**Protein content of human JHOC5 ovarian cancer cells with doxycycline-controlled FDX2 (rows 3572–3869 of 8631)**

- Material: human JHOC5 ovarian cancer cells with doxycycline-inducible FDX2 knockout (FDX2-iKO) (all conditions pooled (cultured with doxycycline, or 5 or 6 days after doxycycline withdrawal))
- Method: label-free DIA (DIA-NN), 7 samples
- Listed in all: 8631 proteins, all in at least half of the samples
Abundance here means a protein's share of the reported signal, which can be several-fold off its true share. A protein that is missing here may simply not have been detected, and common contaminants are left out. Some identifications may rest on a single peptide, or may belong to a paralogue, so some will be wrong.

rank	gene	protein_name	amount (ppm)	detected_in
3572	USF1	Upstream stimulatory factor 1	26	7/7
3573	ITM2B	Integral membrane protein 2B	26	7/7
3574	POLA2	DNA polymerase alpha subunit B	26	7/7
3575	POGLUT2	Protein O-glucosyltransferase 2	26	7/7
3576	KLHL7	Kelch-like protein 7	26	7/7
3577	SCRN1	Secernin-1	26	7/7
3578	DDX59	Probable ATP-dependent RNA helicase DDX59	26	7/7
3579	RAB38	Ras-related protein Rab-38	26	7/7
3580	DPAGT1	UDP-N-acetylglucosamine--dolichyl-phosphate N-acetylglucosaminephosphotransferase	26	7/7
3581	FAM98C	Protein FAM98C	26	7/7
3582	RABL3	Rab-like protein 3	26	7/7
3583	CCDC86	Coiled-coil domain-containing protein 86	26	7/7
3584	PRMT3	Protein arginine N-methyltransferase 3	26	7/7
3585	PISD	Phosphatidylserine decarboxylase proenzyme, mitochondrial	26	7/7
3586	FILIP1	Filamin-A-interacting protein 1	26	7/7
3587	STX3	Syntaxin-3	26	7/7
3588	PCM1	Pericentriolar material 1 protein	26	7/7
3589	PRC1	Protein regulator of cytokinesis 1	26	7/7
3590	ZCCHC9	Zinc finger CCHC domain-containing protein 9	26	7/7
3591	POGZ	Pogo transposable element with ZNF domain	26	7/7
3592	ABCC1	Multidrug resistance-associated protein 1	26	7/7
3593	RUFY1	RUN and FYVE domain-containing protein 1	26	7/7
3594	EXTL2	Exostosin-like 2	26	7/7
3595	CHURC1	Protein Churchill	26	7/7
3596	NFXL1	NF-X1-type zinc finger protein NFXL1	26	7/7
3597	ARHGAP35	Rho GTPase-activating protein 35	26	7/7
3598	UAP1L1	UDP-N-acetylhexosamine pyrophosphorylase-like protein 1	26	7/7
3599	CD70	CD70 antigen	26	7/7
3600	EXOC5	Exocyst complex component 5	26	7/7
3601	SAMD5	Sterile alpha motif domain-containing protein 5	26	7/7
3602	MT-ND4	NADH-ubiquinone oxidoreductase chain 4	26	7/7
3603	STEEP1	STING ER exit protein	26	7/7
3604	PROSER2	Proline and serine-rich protein 2	26	7/7
3605	PI4KA	Phosphatidylinositol 4-kinase alpha	26	7/7
3606	TNS3	Tensin-3	26	7/7
3607	TRIP4	Activating signal cointegrator 1	26	7/7
3608	PRORP	Mitochondrial ribonuclease P catalytic subunit	26	7/7
3609	TIGAR	Fructose-2,6-bisphosphatase TIGAR	26	7/7
3610	ACO1	Cytoplasmic aconitate hydratase	26	7/7
3611	RPRD2	Regulation of nuclear pre-mRNA domain-containing protein 2	26	7/7
3612	PTPN14	Tyrosine-protein phosphatase non-receptor type 14	26	7/7
3613	UNC119	Protein unc-119 homolog A	26	7/7
3614	DHX34	Probable ATP-dependent RNA helicase DHX34	26	7/7
3615	EPCAM	Epithelial cell adhesion molecule	26	7/7
3616	FAM114A2	Protein FAM114A2	26	7/7
3617	SMC6	Structural maintenance of chromosomes protein 6	26	7/7
3618	SPPL2A	Signal peptide peptidase-like 2A	26	7/7
3619	PPP2R5C	Serine/threonine-protein phosphatase 2A 56 kDa regulatory subunit gamma isoform	26	7/7
3620	TOR3A	Torsin-3A	26	7/7
3621	RBMX2	RNA-binding motif protein, X-linked 2	26	7/7
3622	HAUS8	HAUS augmin-like complex subunit 8	26	7/7
3623	ANKHD1	Ankyrin repeat and KH domain-containing protein 1	26	7/7
3624	SLX9	Ribosome biogenesis protein SLX9 homolog	26	7/7
3625	B3GAT3	Galactosylgalactosylxylosylprotein 3-beta-glucuronosyltransferase 3	26	7/7
3626	CDC42BPB	Serine/threonine-protein kinase MRCK beta	26	7/7
3627	CANT1	Soluble calcium-activated nucleotidase 1	26	7/7
3628	MRPS12	Small ribosomal subunit protein uS12m	26	7/7
3629	ITPR2	Inositol 1,4,5-trisphosphate-gated calcium channel ITPR2	26	7/7
3630	CDC27	Cell division cycle protein 27 homolog	26	7/7
3631	RB1	Retinoblastoma-associated protein	26	7/7
3632	DGCR8	Microprocessor complex subunit DGCR8	26	7/7
3633	COMMD3	COMM domain-containing protein 3	26	7/7
3634	UBE2O	(E3-independent) E2 ubiquitin-conjugating enzyme	26	7/7
3635	C5orf22	UPF0489 protein C5orf22	26	7/7
3636	UBE2J1	Ubiquitin-conjugating enzyme E2 J1	26	7/7
3637	GTF2H2	General transcription factor IIH subunit 2	26	7/7
3638	HDHD3	Haloacid dehalogenase-like hydrolase domain-containing protein 3	26	7/7
3639	ARHGAP29	Rho GTPase-activating protein 29	26	7/7
3640	BOD1L1	Biorientation of chromosomes in cell division protein 1-like 1	26	7/7
3641	DHX40	Probable ATP-dependent RNA helicase DHX40	26	7/7
3642	RNF126	E3 ubiquitin-protein ligase RNF126	26	7/7
3643	TMEM87A	Transmembrane protein 87A	26	7/7
3644	SPATA20	Spermatogenesis-associated protein 20	26	7/7
3645	IVNS1ABP	Influenza virus NS1A-binding protein	26	7/7
3646	CCDC127	Coiled-coil domain-containing protein 127	25	7/7
3647	GNPTG	N-acetylglucosamine-1-phosphotransferase subunit gamma	25	7/7
3648	LGMN	Legumain	25	7/7
3649	ADD1	Alpha-adducin	25	7/7
3650	CA8	Carbonic anhydrase-related protein	25	7/7
3651	MED23	Mediator of RNA polymerase II transcription subunit 23	25	7/7
3652	SPAG7	Sperm-associated antigen 7	25	7/7
3653	TNFRSF10D	Tumor necrosis factor receptor superfamily member 10D	25	7/7
3654	TBC1D24	TBC1 domain family member 24	25	7/7
3655	COBL	Protein cordon-bleu	25	7/7
3656	UHRF1	E3 ubiquitin-protein ligase UHRF1	25	7/7
3657	LRRC8A	Volume-regulated anion channel subunit LRRC8A	25	7/7
3658	C2CD5	C2 domain-containing protein 5	25	7/7
3659	MIA2	Melanoma inhibitory activity protein 2	25	7/7
3660	CMTR1	Cap-specific mRNA (nucleoside-2'-O-)-methyltransferase 1	25	7/7
3661	RRP8	Ribosomal RNA-processing protein 8	25	7/7
3662	GALNT6	Polypeptide N-acetylgalactosaminyltransferase 6	25	7/7
3663	DUSP11	RNA/RNP complex-1-interacting phosphatase	25	7/7
3664	ITPRIP	Inositol 1,4,5-trisphosphate receptor-interacting protein	25	7/7
3665	HMG20A	High mobility group protein 20A	25	7/7
3666	GNAQ	Guanine nucleotide-binding protein G(q) subunit alpha	25	7/7
3667	WDR70	WD repeat-containing protein 70	25	7/7
3668	NIPAL3	NIPA-like protein 3	25	7/7
3669	KIAA1549	UPF0606 protein KIAA1549	25	7/7
3670	EMC6	ER membrane protein complex subunit 6	25	7/7
3671	SRSF4	Serine/arginine-rich splicing factor 4	25	7/7
3672	PHLDA3	Pleckstrin homology-like domain family A member 3	25	7/7
3673	PHF23	PHD finger protein 23	25	7/7
3674	PCBD2	Pterin-4-alpha-carbinolamine dehydratase 2	25	7/7
3675	MAPKAPK2	MAP kinase-activated protein kinase 2	25	7/7
3676	KDM3B	Lysine-specific demethylase 3B	25	7/7
3677	SDAD1	Protein SDA1 homolog	25	7/7
3678	ZNF346	Zinc finger protein 346	25	7/7
3679	MTAP	S-methyl-5'-thioadenosine phosphorylase	25	7/7
3680	AMFR	E3 ubiquitin-protein ligase AMFR	25	7/7
3681	CTNNAL1	Alpha-catulin	25	7/7
3682	NT5C3A	Cytosolic 5'-nucleotidase 3A	25	7/7
3683	CDCA8	Borealin	25	5/7
3684	CCDC137	Coiled-coil domain-containing protein 137	25	7/7
3685	KDM5C	Lysine-specific demethylase 5C	25	7/7
3686	ELOF1	Transcription elongation factor 1 homolog	25	7/7
3687	LAMA5	Laminin subunit alpha-5	25	7/7
3688	RBM47	RNA-binding protein 47	25	7/7
3689	HSPA14	Heat shock 70 kDa protein 14	25	7/7
3690	DDX54	ATP-dependent RNA helicase DDX54	25	7/7
3691	STAT6	Signal transducer and activator of transcription 6	25	7/7
3692	ACYP1	Acylphosphatase-1	25	7/7
3693	PTPRJ	Receptor-type tyrosine-protein phosphatase eta	25	7/7
3694	TIA1	Cytotoxic granule associated RNA binding protein TIA1	25	7/7
3695	MRPS24	Small ribosomal subunit protein uS3m	25	7/7
3696	TIPIN	TIMELESS-interacting protein	25	7/7
3697	REEP3	Receptor expression-enhancing protein 3	25	7/7
3698	STX6	Syntaxin-6	25	7/7
3699	HERC5	E3 ISG15--protein ligase HERC5	25	7/7
3700	RPS19BP1	Active regulator of SIRT1	25	7/7
3701	TXNDC15	Thioredoxin domain-containing protein 15	25	7/7
3702	WDR74	WD repeat-containing protein 74	25	7/7
3703	POLR1A	DNA-directed RNA polymerase I subunit RPA1	25	7/7
3704	KIF14	Kinesin-like protein KIF14	25	7/7
3705	ZDHHC20	Palmitoyltransferase ZDHHC20	25	7/7
3706	CTDP1	RNA polymerase II subunit A C-terminal domain phosphatase	25	7/7
3707	FN3KRP	Ketosamine-3-kinase	25	7/7
3708	ARSL	Arylsulfatase L	25	7/7
3709	TRMT1	tRNA (guanine(26)-N(2))-dimethyltransferase	25	7/7
3710	MRI1	Methylthioribose-1-phosphate isomerase	25	7/7
3711	DDX55	ATP-dependent RNA helicase DDX55	25	7/7
3712	TMEM223	Transmembrane protein 223	25	7/7
3713	INCENP	Inner centromere protein	25	7/7
3714	DCTD	Deoxycytidylate deaminase	25	7/7
3715	PBXIP1	Pre-B-cell leukemia transcription factor-interacting protein 1	25	7/7
3716	GLMN	Glomulin	25	7/7
3717	CCDC59	Thyroid transcription factor 1-associated protein 26	25	7/7
3718	WDR13	WD repeat-containing protein 13	25	7/7
3719	NIPSNAP2	Protein NipSnap homolog 2	25	7/7
3720	TIMM29	Mitochondrial import inner membrane translocase subunit Tim29	25	7/7
3721	NT5DC3	5'-nucleotidase domain-containing protein 3	25	7/7
3722	PARVB	Beta-parvin	25	7/7
3723	LPCAT1	Lysophosphatidylcholine acyltransferase 1	25	7/7
3724	GGA1	ADP-ribosylation factor-binding protein GGA1	25	7/7
3725	TUSC3	Dolichyl-diphosphooligosaccharide--protein glycosyltransferase subunit TUSC3	25	7/7
3726	SPG11	Spatacsin	25	7/7
3727	CBLL1	E3 ubiquitin-protein ligase Hakai	25	7/7
3728	RAI1	Retinoic acid-induced protein 1	25	7/7
3729	RARS2	Probable arginine--tRNA ligase, mitochondrial	25	7/7
3730	SNIP1	Smad nuclear-interacting protein 1	25	7/7
3731	BICC1	Protein bicaudal C homolog 1	25	7/7
3732	TCEAL1	Transcription elongation factor A protein-like 1	25	7/7
3733	MAX	Protein max	25	7/7
3734	DDA1	DET1- and DDB1-associated protein 1	25	7/7
3735	AP3M1	AP-3 complex subunit mu-1	25	7/7
3736	DHRS7B	Dehydrogenase/reductase SDR family member 7B	25	7/7
3737	SLAIN2	SLAIN motif-containing protein 2	24	7/7
3738	ANAPC7	Anaphase-promoting complex subunit 7	24	7/7
3739	MYO1D	Unconventional myosin-Id	24	7/7
3740	PIK3R4	Phosphoinositide 3-kinase regulatory subunit 4	24	7/7
3741	ARMH3	Armadillo-like helical domain-containing protein 3	24	7/7
3742	SIGMAR1	Sigma non-opioid intracellular receptor 1	24	7/7
3743	TMUB2	Transmembrane and ubiquitin-like domain-containing protein 2	24	7/7
3744	AAR2	Protein AAR2 homolog	24	7/7
3745	ZPR1	Zinc finger protein ZPR1	24	7/7
3746	OGFOD1	Prolyl 3-hydroxylase OGFOD1	24	7/7
3747	GFER	FAD-linked sulfhydryl oxidase ALR	24	7/7
3748	PFKM	ATP-dependent 6-phosphofructokinase, muscle type	24	7/7
3749	DDX19A/DDX25	ATP-dependent RNA helicase DDX19A	24	7/7
3750	SLC35D1	Nucleotide sugar transporter SLC35D1	24	7/7
3751	SPTLC2	Serine palmitoyltransferase 2	24	7/7
3752	ARL5B	ADP-ribosylation factor-like protein 5B	24	7/7
3753	FHL3	Four and a half LIM domains protein 3	24	7/7
3754	SRGAP2	SLIT-ROBO Rho GTPase-activating protein 2	24	7/7
3755	SNX17	Sorting nexin-17	24	7/7
3756	DLGAP5	Disks large-associated protein 5	24	7/7
3757	ADD3	Gamma-adducin	24	7/7
3758	GGPS1	Geranylgeranyl pyrophosphate synthase	24	7/7
3759	CASP3	Caspase-3	24	7/7
3760	PIP4P1	Type 1 phosphatidylinositol 4,5-bisphosphate 4-phosphatase	24	7/7
3761	PKLR	Pyruvate kinase PKLR	24	7/7
3762	IMPDH1	Inosine-5'-monophosphate dehydrogenase 1	24	7/7
3763	SUZ12	Polycomb protein SUZ12	24	7/7
3764	MAP2K2	Dual specificity mitogen-activated protein kinase kinase 2	24	7/7
3765	COG4	Conserved oligomeric Golgi complex subunit 4	24	7/7
3766	NOP16	Nucleolar protein 16	24	7/7
3767	SHPRH	E3 ubiquitin-protein ligase SHPRH	24	7/7
3768	USP36	Ubiquitin carboxyl-terminal hydrolase 36	24	7/7
3769	PDHX	Pyruvate dehydrogenase protein X component, mitochondrial	24	7/7
3770	ANKRD40	Ankyrin repeat domain-containing protein 40	24	7/7
3771	DMAC2L	ATP synthase subunit s, mitochondrial	24	7/7
3772	PLCG1	1-phosphatidylinositol 4,5-bisphosphate phosphodiesterase gamma-1	24	7/7
3773	DUS1L	tRNA-dihydrouridine(16/17) synthase [NAD(P)(+)]-like	24	7/7
3774	DCUN1D4	DCN1-like protein 4	24	7/7
3775	ORC5	Origin recognition complex subunit 5	24	7/7
3776	SLU7	Pre-mRNA-splicing factor SLU7	24	7/7
3777	NAA30	N-alpha-acetyltransferase 30	24	7/7
3778	SETD7	Histone-lysine N-methyltransferase SETD7	24	7/7
3779	BTAF1	TATA-binding protein-associated factor 172	24	7/7
3780	VPS16	Vacuolar protein sorting-associated protein 16 homolog	24	7/7
3781	SURF6	Surfeit locus protein 6	24	7/7
3782	KHDRBS3	KH domain-containing, RNA-binding, signal transduction-associated protein 3	24	7/7
3783	FAM241A	Uncharacterized protein FAM241A	24	7/7
3784	LRIF1	Ligand-dependent nuclear receptor-interacting factor 1	24	7/7
3785	ACAD8	Isobutyryl-CoA dehydrogenase, mitochondrial	24	7/7
3786	TRIP10	Cdc42-interacting protein 4	24	7/7
3787	SSNA1	Microtubule nucleation factor SSNA1	24	7/7
3788	KIAA1217	Sickle tail protein homolog	24	7/7
3789	PPP1R10	Serine/threonine-protein phosphatase 1 regulatory subunit 10	24	7/7
3790	TBCD	Tubulin-specific chaperone D	24	7/7
3791	RFC1	Replication factor C subunit 1	24	7/7
3792	CLDND1	Claudin domain-containing protein 1	24	7/7
3793	PGPEP1	Pyroglutamyl-peptidase 1	24	4/7
3794	ATF6B	Cyclic AMP-dependent transcription factor ATF-6 beta	24	7/7
3795	GPCPD1	Glycerophosphocholine phosphodiesterase GPCPD1	24	7/7
3796	SYF2	Pre-mRNA-splicing factor SYF2	24	7/7
3797	TFIP11	Tuftelin-interacting protein 11	24	7/7
3798	WDR4	tRNA (guanine-N(7)-)-methyltransferase non-catalytic subunit WDR4	24	7/7
3799	BCL10	B-cell lymphoma/leukemia 10	24	7/7
3800	GTF2E2	Transcription initiation factor IIE subunit beta	24	7/7
3801	TRIM26	Tripartite motif-containing protein 26	24	7/7
3802	YPEL5	Protein yippee-like 5	24	7/7
3803	KAZN	Kazrin	24	7/7
3804	IREB2	Iron-responsive element-binding protein 2	24	7/7
3805	ALKBH5	RNA demethylase ALKBH5	24	7/7
3806	KNSTRN	Small kinetochore-associated protein	24	7/7
3807	ZMAT5	Zinc finger matrin-type protein 5	24	7/7
3808	MED26	Mediator of RNA polymerase II transcription subunit 26	24	7/7
3809	MARK3	MAP/microtubule affinity-regulating kinase 3	24	7/7
3810	KAT7	Histone acetyltransferase KAT7	24	7/7
3811	UBAC2	Ubiquitin-associated domain-containing protein 2	24	7/7
3812	COMTD1	Catechol O-methyltransferase domain-containing protein 1	24	7/7
3813	TBC1D9B	TBC1 domain family member 9B	24	7/7
3814	OCRL	Inositol polyphosphate 5-phosphatase OCRL	24	7/7
3815	EXOC7	Exocyst complex component 7	24	7/7
3816	MRPL55	Large ribosomal subunit protein mL55	24	7/7
3817	TMEM63B	Mechanosensitive cation channel TMEM63B	23	7/7
3818	TFDP1	Transcription factor Dp-1	23	7/7
3819	EMC9	ER membrane protein complex subunit 9	23	7/7
3820	ASCC1	Activating signal cointegrator 1 complex subunit 1	23	7/7
3821	LETMD1	LETM1 domain-containing protein 1	23	7/7
3822	PPP4R3A	Serine/threonine-protein phosphatase 4 regulatory subunit 3A	23	7/7
3823	DYNLT1	Dynein light chain Tctex-type 1	23	7/7
3824	SCRN3	Secernin-3	23	7/7
3825	SMIM15	Small integral membrane protein 15	23	7/7
3826	AGPAT1	1-acyl-sn-glycerol-3-phosphate acyltransferase alpha	23	7/7
3827	RABGGTA	Geranylgeranyl transferase type-2 subunit alpha	23	7/7
3828	NCBP2AS2	Protein NCBP2AS2	23	7/7
3829	GLA	Alpha-galactosidase A	23	7/7
3830	BSDC1	BSD domain-containing protein 1	23	7/7
3831	TMOD1	Tropomodulin-1	23	7/7
3832	C8orf33	UPF0488 protein C8orf33	23	7/7
3833	PPM1B	Protein phosphatase 1B	23	7/7
3834	WASH3P/WASH2P	Putative WAS protein family homolog 3	23	7/7
3835	NUFIP1	FMR1-interacting protein NUFIP1	23	7/7
3836	SENP5	Sentrin-specific protease 5	23	7/7
3837	MRPL35	Large ribosomal subunit protein bL35m	23	7/7
3838	LYRM2	LYR motif-containing protein 2	23	7/7
3839	TBC1D23	TBC1 domain family member 23	23	7/7
3840	NUDT16L1	Tudor-interacting repair regulator protein	23	7/7
3841	HMMR	Hyaluronan mediated motility receptor	23	7/7
3842	MCUB	Calcium uniporter regulatory subunit MCUb, mitochondrial	23	7/7
3843	RAB22A	Ras-related protein Rab-22A	23	7/7
3844	CNOT9	CCR4-NOT transcription complex subunit 9	23	7/7
3845	LRWD1	Leucine-rich repeat and WD repeat-containing protein 1	23	7/7
3846	PARP12	Protein mono-ADP-ribosyltransferase PARP12	23	7/7
3847	C2orf49	Ashwin	23	7/7
3848	STIM2	Stromal interaction molecule 2	23	7/7
3849	ALAS1	5-aminolevulinate synthase, non-specific, mitochondrial	23	7/7
3850	PTTG1IP	Pituitary tumor-transforming gene 1 protein-interacting protein	23	7/7
3851	EPN1	Epsin-1	23	7/7
3852	KLHDC2	Kelch domain-containing protein 2	23	7/7
3853	MARCKSL1	MARCKS-related protein	23	7/7
3854	FAM107B	Protein FAM107B	23	7/7
3855	SNX7	Sorting nexin-7	23	7/7
3856	BABAM1	BRISC and BRCA1-A complex member 1	23	7/7
3857	DPY30	Protein dpy-30 homolog	23	7/7
3858	TRA2B	Transformer-2 protein homolog beta	23	7/7
3859	TRIP11	Thyroid receptor-interacting protein 11	23	7/7
3860	TXLNG	Gamma-taxilin	23	7/7
3861	FIBP	Acidic fibroblast growth factor intracellular-binding protein	23	7/7
3862	FERMT1	Fermitin family homolog 1	23	7/7
3863	MAP2K4	Dual specificity mitogen-activated protein kinase kinase 4	23	7/7
3864	TTC9C	Tetratricopeptide repeat protein 9C	23	7/7
3865	RTL8A	Retrotransposon Gag-like protein 8A	23	7/7
3866	MFGE8	Lactadherin	23	7/7
3867	PPM1A	Protein phosphatase 1A	23	7/7
3868	SEC24D	Protein transport protein Sec24D	23	7/7
3869	NCDN	Neurochondrin	23	7/7